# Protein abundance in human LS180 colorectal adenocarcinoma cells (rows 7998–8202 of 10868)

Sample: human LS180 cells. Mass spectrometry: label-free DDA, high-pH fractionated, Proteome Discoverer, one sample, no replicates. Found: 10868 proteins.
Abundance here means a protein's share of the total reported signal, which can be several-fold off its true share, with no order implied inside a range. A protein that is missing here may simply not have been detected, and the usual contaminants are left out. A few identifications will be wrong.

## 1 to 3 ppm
gene	description
ABCA2	ATP-binding cassette sub-family A member 2
ALDH3B1	Aldehyde dehydrogenase family 3 member B1
ANKRD46	Ankyrin repeat domain-containing protein 46
AP3S2	AP-3 complex subunit sigma-2
APPBP2	Amyloid protein-binding protein 2
ARHGEF26	Rho guanine nucleotide exchange factor 26
ARHGEF38	Rho guanine nucleotide exchange factor 38
ARL13B	ADP-ribosylation factor-like protein 13B
ARL4C	ADP-ribosylation factor-like protein 4C
ARSB	Arylsulfatase B
ARSD	Arylsulfatase D
AS3MT	Arsenite methyltransferase
ATP1A2	Sodium/potassium-transporting ATPase subunit alpha-2
ATP6V1B1	V-type proton ATPase subunit B, kidney isoform
BCL2L12	Bcl-2-like protein 12
BICDL1	BICD family-like cargo adapter 1
BORCS8	BLOC-1-related complex subunit 8
C1orf159	Uncharacterized protein C1orf159
C9orf40	Uncharacterized protein C9orf40
CAND2	Cullin-associated NEDD8-dissociated protein 2
CAVIN3	Caveolae-associated protein 3
CCDC32	Coiled-coil domain-containing protein 32
CDC42EP2	Cdc42 effector protein 2
CDS1	Phosphatidate cytidylyltransferase 1
CENPX	Centromere protein X
CERS5	Ceramide synthase 5
CFH	Complement factor H
CHFR	E3 ubiquitin-protein ligase CHFR
CHST3	Carbohydrate sulfotransferase 3
CLU	Clusterin
CNEP1R1	Nuclear envelope phosphatase-regulatory subunit 1
COA5	Cytochrome c oxidase assembly factor 5
COL1A1	Collagen alpha-1(I) chain
COPRS	Coordinator of PRMT5 and differentiation stimulator
COQ4	Ubiquinone biosynthesis protein COQ4 homolog, mitochondrial
CPVL	Probable serine carboxypeptidase CPVL
CRACR2A	EF-hand calcium-binding domain-containing protein 4B
CRACR2B	EF-hand calcium-binding domain-containing protein 4A
CRB3	Protein crumbs homolog 3
CREG1	Protein CREG1
CREM	cAMP-responsive element modulator
CRYBB1	Beta-crystallin B1
DAB2	Disabled homolog 2
DGKE	Diacylglycerol kinase epsilon
DLG2	Disks large homolog 2
DNAJC15	DnaJ homolog subfamily C member 15
DNASE1L1	Deoxyribonuclease-1-like 1
DNM3	Dynamin-3
DOCK8	Dedicator of cytokinesis protein 8
DPYD	Dihydropyrimidine dehydrogenase [NADP(+)]
E2F3	Transcription factor E2F3
E2F8	Transcription factor E2F8
EDEM2	ER degradation-enhancing alpha-mannosidase-like protein 2
EEF1AKMT2	EEF1A lysine methyltransferase 2
EEIG1	Early estrogen-induced gene 1 protein
EEIG2	EEIG family member 2
EID2	EP300-interacting inhibitor of differentiation 2
FAM13A	Protein FAM13A
FAM161A	Protein FAM161A
FANCM	Fanconi anemia group M protein
FOLR1	Folate receptor alpha
FOXI1	Forkhead box protein I1
FOXJ3	Forkhead box protein J3
FOXO1	Forkhead box protein O1
FRMD4B	FERM domain-containing protein 4B
GAL3ST2	Galactose-3-O-sulfotransferase 2
GALNT11	Polypeptide N-acetylgalactosaminyltransferase 11
GAREM1	GRB2-associated and regulator of MAPK protein 1
GLI2	Zinc finger protein GLI2
GPC4	Glypican-4
GPR39	G-protein coupled receptor 39
GPSM1	G-protein-signaling modulator 1
GSDMA	Gasdermin-A
GSDME	Gasdermin-E
GSTO2	Glutathione S-transferase omega-2
GXYLT1	Glucoside xylosyltransferase 1
H1-2	Histone H1.2
HASPIN	Serine/threonine-protein kinase haspin
HLA-F	HLA class I histocompatibility antigen, alpha chain F
HOMEZ	Homeobox and leucine zipper protein Homez
HPS4	BLOC-3 complex member HPS4
ICE1	Little elongation complex subunit 1
IFT46	Intraflagellar transport protein 46 homolog
IL6ST	Interleukin-6 receptor subunit beta
INPP5E	Phosphatidylinositol polyphosphate 5-phosphatase type IV
INVS	Inversin
IP6K2	Inositol hexakisphosphate kinase 2
IRS1	Insulin receptor substrate 1
ITGB2	Integrin beta-2
ITGB8	Integrin beta-8
KCTD15	BTB/POZ domain-containing protein KCTD15
LAPTM4A	Lysosomal-associated transmembrane protein 4A
LOX	Protein-lysine 6-oxidase
LRFN1	Leucine-rich repeat and fibronectin type III domain-containing protein 1
LRP8	Low-density lipoprotein receptor-related protein 8
LSM11	U7 snRNA-associated Sm-like protein LSm11
MAP2	Microtubule-associated protein 2
MBLAC1	Metallo-beta-lactamase domain-containing protein 1
MFSD3	Major facilitator superfamily domain-containing protein 3
MIER2	Mesoderm induction early response protein 2
MIS18A	Protein Mis18-alpha
MLXIPL	Carbohydrate-responsive element-binding protein
MPC1	Mitochondrial pyruvate carrier 1
MPHOSPH9	M-phase phosphoprotein 9
MPV17L2	Mpv17-like protein 2
MRNIP	MRN complex-interacting protein
MTHFD2L	Bifunctional methylenetetrahydrofolate dehydrogenase/cyclohydrolase 2, mitochondrial
MX1	Interferon-induced GTP-binding protein Mx1
MYRF	Myelin regulatory factor
NFATC4	Nuclear factor of activated T-cells, cytoplasmic 4
NKAP	NF-kappa-B-activating protein
NMNAT3	Nicotinamide/nicotinic acid mononucleotide adenylyltransferase 3
NPR2	Atrial natriuretic peptide receptor 2
NUDT4B	Diphosphoinositol polyphosphate phosphohydrolase NUDT4B
OGFOD2	2-oxoglutarate and iron-dependent oxygenase domain-containing protein 2
OPHN1	Oligophrenin-1
ORAI1	Calcium release-activated calcium channel protein 1
PAIP2	Polyadenylate-binding protein-interacting protein 2
PANK1	Pantothenate kinase 1
PARD3B	Partitioning defective 3 homolog B
PCED1B	PC-esterase domain-containing protein 1B
PCGF2	Polycomb group RING finger protein 2
PDCD7	Programmed cell death protein 7
PDE4B	3',5'-cyclic-AMP phosphodiesterase 4B
PDSS1	All trans-polyprenyl-diphosphate synthase PDSS1
PEX10	Peroxisome biogenesis factor 10
PGGHG	Protein-glucosylgalactosylhydroxylysine glucosidase
PHKG1	Phosphorylase b kinase gamma catalytic chain, skeletal muscle/heart isoform
PLEKHJ1	Pleckstrin homology domain-containing family J member 1
PLPP1	Phospholipid phosphatase 1
PMF1	Polyamine-modulated factor 1
POC1A	POC1 centriolar protein homolog A
PODXL2	Podocalyxin-like protein 2
POTEJ	POTE ankyrin domain family member J
PPP2R3C	Serine/threonine-protein phosphatase 2A regulatory subunit B'' subunit gamma
PRIMPOL	DNA-directed primase/polymerase protein
PRKCQ	Protein kinase C theta type
PTBP2	Polypyrimidine tract-binding protein 2
RAB31	Ras-related protein Rab-31
RAB3B	Ras-related protein Rab-3B
RAD51B	DNA repair protein RAD51 homolog 2
RCOR2	REST corepressor 2
RELB	Transcription factor RelB
RGL3	Ral guanine nucleotide dissociation stimulator-like 3
RHOBTB3	Rho-related BTB domain-containing protein 3
RILPL1	RILP-like protein 1
S100A1	Protein S100-A1
S100A2	Protein S100-A2
SALL2	Sal-like protein 2
SARAF	Store-operated calcium entry-associated regulatory factor
SC5D	Lathosterol oxidase
SDR39U1	Epimerase family protein SDR39U1
SESN1	Sestrin-1
SGK3	Serine/threonine-protein kinase Sgk3
SHROOM2	Protein Shroom2
SLC25A28	Mitoferrin-2
SLC25A36	Solute carrier family 25 member 36
SLC2A4	Solute carrier family 2, facilitated glucose transporter member 4
SLC2A8	Solute carrier family 2, facilitated glucose transporter member 8
SLC30A6	Zinc transporter 6
SLC9A7	Sodium/hydrogen exchanger 7
SOX6	Transcription factor SOX-6
SPATA13	Spermatogenesis-associated protein 13
SSH2	Protein phosphatase Slingshot homolog 2
ST3GAL1	CMP-N-acetylneuraminate-beta-galactosamide-alpha-2,3-sialyltransferase 1
STC2	Stanniocalcin-2
STK16	Serine/threonine-protein kinase 16
TAF1B	TATA box-binding protein-associated factor RNA polymerase I subunit B
TATDN2	3'-5' RNA nuclease TATDN2
TBC1D12	TBC1 domain family member 12
TCAIM	T-cell activation inhibitor, mitochondrial
TCF7	Transcription factor 7
TCP11L1	T-complex protein 11-like protein 1
TFAP2C	Transcription factor AP-2 gamma
TFE3	Transcription factor E3
TIPIN	TIMELESS-interacting protein
TMCC3	Transmembrane and coiled-coil domain protein 3
TMEM237	Transmembrane protein 237
TMEM39B	Transmembrane protein 39B
TPRA1	Transmembrane protein adipocyte-associated 1
TROAP	Tastin
TTLL4	Tubulin monoglutamylase TTLL4
TTPA	Alpha-tocopherol transfer protein
TXNRD3	Thioredoxin reductase 3
TYRO3	Tyrosine-protein kinase receptor TYRO3
ULK1	Serine/threonine-protein kinase ULK1
UMAD1	UBAP1-MVB12-associated (UMA)-domain containing protein 1
VHL	von Hippel-Lindau disease tumor suppressor
VSIG10	V-set and immunoglobulin domain-containing protein 10
WWC2	Protein WWC2
WWOX	WW domain-containing oxidoreductase
ZBTB10	Zinc finger and BTB domain-containing protein 10
ZBTB20	Zinc finger and BTB domain-containing protein 20
ZBTB4	Zinc finger and BTB domain-containing protein 4
ZC3H11B	Zinc finger CCCH domain-containing protein 11B
ZFP1	Zinc finger protein 1 homolog
ZFYVE27	Protrudin
ZNF319	Zinc finger protein 319
ZNF544	Zinc finger protein 544
ZNF551	Zinc finger protein 551
ZNF552	Zinc finger protein 552
ZNF777	Zinc finger protein 777
ZNF805	Zinc finger protein 805
ZNF852	Zinc finger protein 852
ZNF888	Zinc finger protein 888